# MPDU1 Mannose-P-dolichol utilization defect 1 protein in Canis lupus

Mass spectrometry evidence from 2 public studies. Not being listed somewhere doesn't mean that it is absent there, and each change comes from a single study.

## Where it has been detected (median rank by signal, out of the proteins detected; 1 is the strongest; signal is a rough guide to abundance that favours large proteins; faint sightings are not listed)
- endothelial colony-forming cells	#2000 of 7200 (1 study)

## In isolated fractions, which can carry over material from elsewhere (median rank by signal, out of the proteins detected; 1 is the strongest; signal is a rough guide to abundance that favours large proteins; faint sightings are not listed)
- duodenum, mucus	#950 of 3300 (1 study)
- jejunum, mucus	#990 of 3500 (1 study)